Neurospora crassa Proliferating cell nuclear antigen (pcn)

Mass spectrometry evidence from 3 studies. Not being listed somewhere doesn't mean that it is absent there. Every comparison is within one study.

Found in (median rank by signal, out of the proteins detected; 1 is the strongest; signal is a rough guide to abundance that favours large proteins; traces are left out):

• conidia — #1100 of 3600 (1 study)
• cultured cells — #1100 of 3200 (2 studies, 940 to 1200)
• mycelium — #1800 of 3600 (1 study)